Title: oxct1b – Succinyl-CoA:3-ketoacid-coenzyme A transferase, Danio rerio

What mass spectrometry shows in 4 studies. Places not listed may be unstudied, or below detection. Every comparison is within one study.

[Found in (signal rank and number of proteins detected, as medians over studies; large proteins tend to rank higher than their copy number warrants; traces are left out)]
liver  rank 47 of 3000 (2 studies, 38 to 56)
testis  rank 410 of 1100 (1 study)
larva  rank 1600 of 6000 (1 study)
larval trunk  rank 3300 of 6800 (1 study)

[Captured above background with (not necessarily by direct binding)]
AHA-labeled (4 mM, 48 h) vs unlabeled control, in BONCAT (DBCO-agarose click) pull-downs from whole zebrafish larvae: 12-fold (n=3)